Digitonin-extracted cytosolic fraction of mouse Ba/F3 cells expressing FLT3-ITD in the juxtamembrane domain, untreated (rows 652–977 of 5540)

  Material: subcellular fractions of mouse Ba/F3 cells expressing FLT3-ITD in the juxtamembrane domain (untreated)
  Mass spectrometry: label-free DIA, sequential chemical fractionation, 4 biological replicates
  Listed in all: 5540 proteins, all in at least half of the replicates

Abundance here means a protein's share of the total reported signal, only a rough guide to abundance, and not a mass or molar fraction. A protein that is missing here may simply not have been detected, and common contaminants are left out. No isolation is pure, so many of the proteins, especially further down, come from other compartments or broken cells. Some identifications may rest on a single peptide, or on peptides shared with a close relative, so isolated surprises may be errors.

  Rfk – Riboflavin kinase [0.025%]
  Ly6e – Lymphocyte antigen 6E [0.025%]
  Nup93 – Nuclear pore complex protein Nup93 [0.025%]
  Tbca – Tubulin-specific chaperone A [0.025%]
  Pes1 – Pescadillo homolog [0.025%]
  Plk1 – Serine/threonine-protein kinase PLK1 [0.025%]
  Smyd5 – Protein-lysine N-trimethyltransferase SMYD5 [0.025%]
  Pacs1 – Phosphofurin acidic cluster sorting protein 1 [0.025%]
  Rbbp7 – Histone-binding protein RBBP7 [0.025%]
  Tmc5 – Transmembrane channel-like protein 5 [0.025%]
  Eno3 – Beta-enolase [0.025%]
  Sep-02 [0.024%]
  Lsm3 – U6 snRNA-associated Sm-like protein LSm3 [0.024%]
  Fubp1 – Far upstream element-binding protein 1 [0.024%]
  Apaf1 – Apoptotic protease-activating factor 1 [0.024%]
  Eif3g – Eukaryotic translation initiation factor 3 subunit G [0.024%]
  Ptbp2 – Polypyrimidine tract-binding protein 2 [0.024%]
  Ufd1 – Ubiquitin recognition factor in ER-associated degradation protein 1 [0.024%]
  Rprd1b – Regulation of nuclear pre-mRNA domain-containing protein 1B [0.024%]
  Commd3 – COMM domain-containing protein 3 [0.024%]
  Rnf126 – E3 ubiquitin-protein ligase RNF126 [0.024%]
  Clta – Clathrin light chain A [0.024%]
  Igbp1 – Immunoglobulin-binding protein 1 [0.024%]
  Cul2 – Cullin-2 [0.024%]
  Hnrnpl – Heterogeneous nuclear ribonucleoprotein L [0.024%]
  Lsm12 – Protein LSM12 [0.024%]
  RTRAF – RNA transcription, translation and transport factor protein [0.024%]
  Mcmbp – Mini-chromosome maintenance complex-binding protein [0.024%]
  Copg1 – Coatomer subunit gamma-1 [0.024%]
  U2af2 – Splicing factor U2AF 65 kDa subunit [0.024%]
  Ppp6r2 – Serine/threonine-protein phosphatase 6 regulatory subunit 2 [0.024%]
  Srsf1 – Serine/arginine-rich splicing factor 1 [0.024%]
  Otulin – Ubiquitin thioesterase otulin [0.024%]
  Dynll2 – Dynein light chain 2, cytoplasmic [0.024%, found in 3 of 4]
  Mapkapk2 – MAP kinase-activated protein kinase 2 [0.024%]
  Gak – Cyclin-G-associated kinase [0.024%]
  Urod – Uroporphyrinogen decarboxylase [0.024%]
  Ubxn7 – UBX domain-containing protein 7 [0.024%]
  Dhx9 – ATP-dependent RNA helicase A [0.024%]
  Pold1 – DNA polymerase delta catalytic subunit [0.024%]
  Etf1 – Eukaryotic peptide chain release factor subunit 1 [0.024%]
  Ogt – UDP-N-acetylglucosamine--peptide N-acetylglucosaminyltransferase 110 kDa subunit [0.023%]
  Tsr1 – Pre-rRNA-processing protein TSR1 homolog [0.023%]
  Ruvbl2 – RuvB-like 2 [0.023%]
  Timm21 – Mitochondrial import inner membrane translocase subunit Tim21 [0.023%]
  Pla2g4a – Cytosolic phospholipase A2 [0.023%]
  Dazap1 – DAZ-associated protein 1 [0.023%]
  Ybx1 – Y-box-binding protein 1 [0.023%]
  Pin1 – Peptidyl-prolyl cis-trans isomerase NIMA-interacting 1 [0.023%]
  Lsm1 – U6 snRNA-associated Sm-like protein LSm1 [0.023%]
  Polr2e – DNA-directed RNA polymerases I, II, and III subunit RPABC1 [0.023%]
  Tsta3 [0.023%]
  Uba3 – NEDD8-activating enzyme E1 catalytic subunit [0.023%]
  Nt5c2 – Cytosolic purine 5'-nucleotidase [0.023%]
  Eif2b4 – Translation initiation factor eIF2B subunit delta [0.023%]
  Cd44 – CD44 antigen [0.023%]
  Arl2 – ADP-ribosylation factor-like protein 2 [0.023%]
  Psip1 – PC4 and SFRS1-interacting protein [0.023%]
  Cdk4 – Cyclin-dependent kinase 4 [0.023%]
  Kpna2 – Importin subunit alpha-1 [0.023%]
  Sec24c [0.023%]
  Exosc4 – Exosome complex component RRP41 [0.023%]
  Psmd8 – 26S proteasome non-ATPase regulatory subunit 8 [0.023%]
  Wdhd1 – WD repeat and HMG-box DNA-binding protein 1 [0.023%]
  Atxn2l – Ataxin-2-like protein [0.023%]
  Rtcb – RNA-splicing ligase RtcB homolog [0.023%]
  Xrn2 – 5'-3' exoribonuclease 2 [0.023%]
  Impa1 – Inositol monophosphatase 1 [0.023%]
  Pdcd6ip – Programmed cell death 6-interacting protein [0.023%]
  Snx12 – Sorting nexin-12 [0.023%]
  Gcc1 – GRIP and coiled-coil domain-containing protein 1 [0.022%]
  Nsdhl – Sterol-4-alpha-carboxylate 3-dehydrogenase, decarboxylating [0.022%]
  Fam114a2 – Protein FAM114A2 [0.022%]
  Dcun1d5 – DCN1-like protein 5 [0.022%]
  Nop58 – Nucleolar protein 58 [0.022%]
  Kdm1a – Lysine-specific histone demethylase 1A [0.022%]
  Tnpo2 – Transportin-2 [0.022%]
  Seh1l – Nucleoporin SEH1 [0.022%]
  Nsfl1c – NSFL1 cofactor p47 [0.022%]
  Cstb – Cystatin-B [0.022%]
  Prpsap1 – Phosphoribosyl pyrophosphate synthase-associated protein 1 [0.022%]
  Gzmb – Granzyme B(G,H) [0.022%]
  Mdh2 – Malate dehydrogenase, mitochondrial [0.022%]
  Snrnp200 – U5 small nuclear ribonucleoprotein 200 kDa helicase [0.022%]
  Eif5b – Eukaryotic translation initiation factor 5B [0.022%]
  Hmgcs1 – Hydroxymethylglutaryl-CoA synthase, cytoplasmic [0.022%]
  Tyms – Thymidylate synthase [0.022%]
  Cab39l – Calcium-binding protein 39-like [0.022%]
  Gys1 – Glycogen [starch] synthase, muscle [0.022%]
  Ube2g1 – Ubiquitin-conjugating enzyme E2 G1 [0.022%]
  Rpa2 – Replication protein A 32 kDa subunit [0.022%]
  Snrpb2 – U2 small nuclear ribonucleoprotein B'' [0.022%]
  Farsa – Phenylalanine--tRNA ligase alpha subunit [0.022%]
  Vapa – Vesicle-associated membrane protein-associated protein A [0.022%, found in 3 of 4]
  Abcf2 – ATP-binding cassette sub-family F member 2 [0.022%]
  Gbf1 – Golgi-specific brefeldin A-resistance guanine nucleotide exchange factor 1 [0.022%]
  Cops8 – COP9 signalosome complex subunit 8 [0.022%]
  Nubp2 – Cytosolic Fe-S cluster assembly factor NUBP2 [0.022%]
  Dhfr – Dihydrofolate reductase [0.022%]
  Rrm1 – Ribonucleoside-diphosphate reductase large subunit [0.021%]
  1700037H04Rik [0.021%]
  Ezr – Ezrin [0.021%]
  Kyat3 – Kynurenine--oxoglutarate transaminase 3 [0.021%]
  Cops4 – COP9 signalosome complex subunit 4 [0.021%]
  Selenbp1 – Methanethiol oxidase [0.021%]
  Tra2b – Transformer-2 protein homolog beta [0.021%]
  Tma7 – Translation machinery-associated protein 7 [0.021%]
  Prpf4 – U4/U6 small nuclear ribonucleoprotein Prp4 [0.021%]
  Nmral1 – NmrA-like family domain-containing protein 1 [0.021%]
  Txndc12 – Thioredoxin domain-containing protein 12 [0.021%]
  Cops5 – COP9 signalosome complex subunit 5 [0.021%]
  Capn1 – Calpain-1 catalytic subunit [0.021%]
  Eml2 – Echinoderm microtubule-associated protein-like 2 [0.021%]
  Bzw2 [0.021%]
  Ctnnbl1 – Beta-catenin-like protein 1 [0.021%]
  Pgm2 – Phosphopentomutase [0.021%]
  Rnps1 – RNA-binding protein with serine-rich domain 1 [0.021%]
  Ckap5 – Cytoskeleton-associated protein 5 [0.021%]
  Ptpa – Serine/threonine-protein phosphatase 2A activator [0.021%]
  Cnot10 – CCR4-NOT transcription complex subunit 10 [0.021%]
  Gtf2f2 – General transcription factor IIF subunit 2 [0.021%]
  Svil – Supervillin [0.021%]
  Sash3 – SAM and SH3 domain-containing protein 3 [0.021%]
  Psmb9 [0.021%]
  Prrc1 – Protein PRRC1 [0.021%]
  Mycbp – c-Myc-binding protein [0.021%]
  Dock10 – Dedicator of cytokinesis protein 10 [0.021%]
  Cnpy2 – Protein canopy homolog 2 [0.021%]
  Tsnax – Translin-associated protein X [0.021%]
  Parp1 – Poly [ADP-ribose] polymerase 1 [0.021%]
  Mtap – S-methyl-5'-thioadenosine phosphorylase [0.021%]
  Dock2 – Dedicator of cytokinesis protein 2 [0.021%]
  Lsm4 – U6 snRNA-associated Sm-like protein LSm4 [0.021%]
  Hdhd2 – Haloacid dehalogenase-like hydrolase domain-containing protein 2 [0.021%]
  Txndc17 – Thioredoxin domain-containing protein 17 [0.02%]
  Psmd11 – 26S proteasome non-ATPase regulatory subunit 11 [0.02%]
  Psmg1 – Proteasome assembly chaperone 1 [0.02%]
  Thumpd1 – THUMP domain-containing protein 1 [0.02%]
  Eftud2 – 116 kDa U5 small nuclear ribonucleoprotein component [0.02%]
  Sugt1 – Protein SGT1 homolog [0.02%]
  Ubr4 – E3 ubiquitin-protein ligase UBR4 [0.02%]
  Tubb3 – Tubulin beta-3 chain [0.02%]
  Trip13 – Pachytene checkpoint protein 2 homolog [0.02%]
  Ykt6 – Synaptobrevin homolog YKT6 [0.02%]
  Naa15 – N-alpha-acetyltransferase 15, NatA auxiliary subunit [0.02%]
  Prrc2a – Protein PRRC2A [0.02%]
  Otud6b – Deubiquitinase OTUD6B [0.02%]
  Sephs1 – Selenide, water dikinase 1 [0.02%]
  Mettl1 – tRNA (guanine-N(7)-)-methyltransferase [0.02%]
  Rab29 – Ras-related protein Rab-7L1 [0.02%, found in 2 of 4]
  Supt6h – Transcription elongation factor SPT6 [0.02%]
  Sipa1l1 – Signal-induced proliferation-associated 1-like protein 1 [0.02%]
  Srsf2 – Serine/arginine-rich splicing factor 2 [0.02%]
  Map1s – Microtubule-associated protein 1S [0.02%]
  Gaa – Lysosomal alpha-glucosidase [0.02%]
  Eif2s2 – Eukaryotic translation initiation factor 2 subunit 2 [0.02%]
  Ube2m – NEDD8-conjugating enzyme Ubc12 [0.02%]
  Ube4b – Ubiquitin conjugation factor E4 B [0.02%]
  Pfdn6 – Prefoldin subunit 6 [0.02%]
  Fbxo22 – F-box only protein 22 [0.02%]
  Lims1 – LIM and senescent cell antigen-like-containing domain protein 1 [0.02%]
  Rhox5 – Homeobox protein Rhox5 [0.02%]
  Snx5 – Sorting nexin-5 [0.02%]
  Uspl1 – SUMO-specific isopeptidase USPL1 [0.02%]
  Aldh9a1 – 4-trimethylaminobutyraldehyde dehydrogenase [0.02%]
  Smc4 – Structural maintenance of chromosomes protein 4 [0.02%]
  Polr2j – DNA-directed RNA polymerase II subunit RPB11 [0.02%]
  Alad – Delta-aminolevulinic acid dehydratase [0.02%]
  Smg9 – Nonsense-mediated mRNA decay factor SMG9 [0.02%]
  Rbpms – RNA-binding protein with multiple splicing [0.02%]
  Dpp3 – Dipeptidyl peptidase 3 [0.02%]
  Stat1 – Signal transducer and activator of transcription 1 [0.02%]
  Myo1c – Unconventional myosin-Ic [0.02%]
  Sec23b – Protein transport protein Sec23B [0.02%]
  Plbd2 – Putative phospholipase B-like 2 [0.019%]
  Npepps – Puromycin-sensitive aminopeptidase [0.019%]
  Oga – Protein O-GlcNAcase [0.019%]
  Arih1 – E3 ubiquitin-protein ligase ARIH1 [0.019%]
  Acy1 – Aminoacylase-1 [0.019%]
  Aip – AH receptor-interacting protein [0.019%]
  Nbeal2 – Neurobeachin-like protein 2 [0.019%]
  Naa50 – N-alpha-acetyltransferase 50 [0.019%]
  Pxmp4 – Peroxisomal membrane protein 4 [0.019%, found in 2 of 4]
  Ccar2 – Cell cycle and apoptosis regulator protein 2 [0.019%]
  Nudc – Nuclear migration protein nudC [0.019%]
  Vasp – Vasodilator-stimulated phosphoprotein [0.019%]
  Rbms1 – RNA-binding motif, single-stranded-interacting protein 1 [0.019%]
  Wipf1 – WAS/WASL-interacting protein family member 1 [0.019%]
  Ubap2l – Ubiquitin-associated protein 2-like [0.019%]
  Usp4 – Ubiquitin carboxyl-terminal hydrolase 4 [0.019%]
  Abcf1 – ATP-binding cassette sub-family F member 1 [0.019%]
  Ada – Adenosine deaminase [0.019%]
  Hnrnpul2 – Heterogeneous nuclear ribonucleoprotein U-like protein 2 [0.019%]
  Cul1 – Cullin-1 [0.019%]
  Zcchc8 – Zinc finger CCHC domain-containing protein 8 [0.019%]
  Ttc1 – Tetratricopeptide repeat protein 1 [0.019%]
  Strip1 – Striatin-interacting protein 1 [0.019%]
  Rps6ka3 – Ribosomal protein S6 kinase alpha-3 [0.019%]
  Pak2 – Serine/threonine-protein kinase PAK 2 [0.019%]
  Dis3 – Exosome complex exonuclease RRP44 [0.019%]
  Fat1 [0.019%]
  Nt5c3a – Cytosolic 5'-nucleotidase 3A [0.019%]
  Srrt – Serrate RNA effector molecule homolog [0.019%]
  Sec31a – Protein transport protein Sec31A [0.019%]
  Pin4 – Peptidyl-prolyl cis-trans isomerase NIMA-interacting 4 [0.019%]
  Asrgl1 – Isoaspartyl peptidase/L-asparaginase [0.019%]
  Plin2 – Perilipin-2 [0.019%]
  Polr2i – DNA-directed RNA polymerase II subunit RPB9 [0.019%]
  Ppp6c – Serine/threonine-protein phosphatase 6 catalytic subunit [0.019%]
  Paox – Peroxisomal N(1)-acetyl-spermine/spermidine oxidase [0.019%]
  Nob1 – RNA-binding protein NOB1 [0.019%]
  Ahcyl1 – S-adenosylhomocysteine hydrolase-like protein 1 [0.019%]
  Lactb2 – Endoribonuclease LACTB2 [0.019%]
  Samhd1 – Deoxynucleoside triphosphate triphosphohydrolase SAMHD1 [0.019%]
  Ntpcr – Cancer-related nucleoside-triphosphatase homolog [0.019%]
  Stxbp2 – Syntaxin-binding protein 2 [0.019%]
  Psme2 – Proteasome activator complex subunit 2 [0.019%]
  Cdk11b – Cyclin-dependent kinase 11B [0.019%]
  Nap1l4 – Nucleosome assembly protein 1-like 4 [0.019%]
  Psmb4 – Proteasome subunit beta type-4 [0.019%]
  Fam136a – Protein FAM136A [0.019%]
  Txndc5 – Thioredoxin domain-containing protein 5 [0.019%]
  Kpna3 – Importin subunit alpha-4 [0.019%]
  Edc4 – Enhancer of mRNA-decapping protein 4 [0.019%]
  Lig1 – DNA ligase 1 [0.019%]
  Slc7a6os – Probable RNA polymerase II nuclear localization protein SLC7A6OS [0.019%]
  Psmd12 – 26S proteasome non-ATPase regulatory subunit 12 [0.019%]
  Ubxn1 – UBX domain-containing protein 1 [0.019%]
  G3bp2 – Ras GTPase-activating protein-binding protein 2 [0.019%]
  Ap3b1 – AP-3 complex subunit beta-1 [0.019%]
  Clpp – ATP-dependent Clp protease proteolytic subunit, mitochondrial [0.019%, found in 3 of 4]
  Sptbn1 – Spectrin beta chain, non-erythrocytic 1 [0.018%]
  Pus7 – Pseudouridylate synthase 7 homolog [0.018%]
  Pola1 – DNA polymerase alpha catalytic subunit [0.018%]
  Memo1 – Protein MEMO1 [0.018%]
  Hsbp1 – Heat shock factor-binding protein 1 [0.018%]
  Ccdc22 – Coiled-coil domain-containing protein 22 [0.018%]
  Psmg4 – Proteasome assembly chaperone 4 [0.018%]
  Wbp4 – WW domain-binding protein 4 [0.018%]
  Nfkb2 – Nuclear factor NF-kappa-B p100 subunit [0.018%]
  Dctn2 – Dynactin subunit 2 [0.018%]
  Ube2e1 – Ubiquitin-conjugating enzyme E2 E1 [0.018%]
  Nudt9 – ADP-ribose pyrophosphatase, mitochondrial [0.018%]
  Impdh1 – Inosine-5'-monophosphate dehydrogenase 1 [0.018%]
  Mapk14 – Mitogen-activated protein kinase 14 [0.018%]
  Drg1 – Developmentally-regulated GTP-binding protein 1 [0.018%]
  Papss1 – Bifunctional 3'-phosphoadenosine 5'-phosphosulfate synthase 1 [0.018%]
  Pycr3 – Pyrroline-5-carboxylate reductase 3 [0.018%]
  Plcg2 – 1-phosphatidylinositol 4,5-bisphosphate phosphodiesterase gamma-2 [0.018%]
  Pepd – Xaa-Pro dipeptidase [0.018%]
  Chordc1 – Cysteine and histidine-rich domain-containing protein 1 [0.018%]
  Api5 – Apoptosis inhibitor 5 [0.018%]
  Rps7 – Small ribosomal subunit protein eS7 [0.018%]
  Rcn1 – Reticulocalbin-1 [0.018%]
  Copb2 – Coatomer subunit beta' [0.018%]
  Hdhd3 – Haloacid dehalogenase-like hydrolase domain-containing protein 3 [0.018%]
  Usp47 – Ubiquitin carboxyl-terminal hydrolase 47 [0.018%]
  Celf2 – CUGBP Elav-like family member 2 [0.018%]
  Leo1 – RNA polymerase-associated protein LEO1 [0.018%]
  Puf60 – Poly(U)-binding-splicing factor PUF60 [0.018%]
  Gspt2 – Eukaryotic peptide chain release factor GTP-binding subunit ERF3B [0.018%]
  Copz1 – Coatomer subunit zeta-1 [0.018%]
  Bola1 – BolA-like protein 1 [0.018%]
  Mtrex – Exosome RNA helicase MTR4 [0.018%]
  Akr1c12 [0.018%]
  Stub1 – E3 ubiquitin-protein ligase CHIP [0.018%]
  Rab14 – Ras-related protein Rab-14 [0.018%]
  Xpot – Exportin-T [0.018%]
  Xpo5 – Exportin-5 [0.018%]
  Ppp6r3 – Serine/threonine-protein phosphatase 6 regulatory subunit 3 [0.018%]
  Sod1 – Superoxide dismutase [Cu-Zn] [0.018%]
  Gstt3 – Glutathione S-transferase theta-3 [0.018%]
  Prpsap2 – Phosphoribosyl pyrophosphate synthase-associated protein 2 [0.018%]
  Trap1 – Heat shock protein 75 kDa, mitochondrial [0.018%]
  Uchl5 – Ubiquitin carboxyl-terminal hydrolase isozyme L5 [0.018%]
  Uck2 – Uridine-cytidine kinase 2 [0.018%]
  Atp1a1 – Sodium/potassium-transporting ATPase subunit alpha-1 [0.018%]
  Scrib – Protein scribble homolog [0.018%]
  Psmd3 – 26S proteasome non-ATPase regulatory subunit 3 [0.018%]
  Uros – Uroporphyrinogen-III synthase [0.018%]
  Snx2 – Sorting nexin-2 [0.018%]
  Ctsc – Dipeptidyl peptidase 1 [0.018%]
  Csrp1 – Cysteine and glycine-rich protein 1 [0.018%]
  Rnaseh2b – Ribonuclease H2 subunit B [0.018%]
  Arhgef2 – Rho guanine nucleotide exchange factor 2 [0.018%]
  Hdlbp – Vigilin [0.018%]
  Txndc9 – Thioredoxin domain-containing protein 9 [0.018%]
  Rab7a – Ras-related protein Rab-7a [0.018%]
  Rps6kb1 – Ribosomal protein S6 kinase beta-1 [0.017%]
  Trappc8 [0.017%]
  Hars [0.017%]
  Acaca – Acetyl-CoA carboxylase 1 [0.017%]
  Prkcd – Protein kinase C delta type [0.017%]
  Tnpo1 – Transportin-1 [0.017%]
  Dnajc7 – DnaJ homolog subfamily C member 7 [0.017%]
  Padi4 – Protein-arginine deiminase type-4 [0.017%]
  Cotl1 – Coactosin-like protein [0.017%]
  Dnajc2 – DnaJ homolog subfamily C member 2 [0.017%]
  Cks2 – Cyclin-dependent kinases regulatory subunit 2 [0.017%]
  Pola2 – DNA polymerase alpha subunit B [0.017%]
  Gemin2 – Gem-associated protein 2 [0.017%]
  Asah1 – Acid ceramidase [0.017%]
  Polr2b – DNA-directed RNA polymerase II subunit RPB2 [0.017%]
  Upf1 – Regulator of nonsense transcripts 1 [0.017%]
  Rab21 – Ras-related protein Rab-21 [0.017%]
  Twf2 – Twinfilin-2 [0.017%]
  Tnpo3 – Transportin-3 [0.017%]
  Pdlim1 – PDZ and LIM domain protein 1 [0.017%]
  Gnl1 – Guanine nucleotide-binding protein-like 1 [0.017%]
  Nolc1 – Nucleolar and coiled-body phosphoprotein 1 [0.017%]
  Atp6v1e1 – V-type proton ATPase subunit E 1 [0.017%]
  Celf1 – CUGBP Elav-like family member 1 [0.017%]
  Kif5b – Kinesin-1 heavy chain [0.017%]
  Pus10 – tRNA pseudouridine synthase Pus10 [0.017%]
  Pygb – Glycogen phosphorylase, brain form [0.017%]
  Psma4 – Proteasome subunit alpha type-4 [0.017%]
  Ppp3ca – Protein phosphatase 3 catalytic subunit alpha [0.017%]
  Map2k4 – Dual specificity mitogen-activated protein kinase kinase 4 [0.017%]
  Gbe1 – 1,4-alpha-glucan-branching enzyme [0.017%]
  Casp7 – Caspase-7 [0.017%]
  Acta1 – Actin, alpha skeletal muscle [0.017%, found in 3 of 4]
  Epb41 – Protein 4.1 [0.017%]
  Dnm2 – Dynamin-2 [0.017%]
  Hnrnph2 – Heterogeneous nuclear ribonucleoprotein H2 [0.017%]
  Samsn1 – SAM domain-containing protein SAMSN-1 [0.017%]
  Efl1 – Elongation factor-like GTPase 1 [0.017%]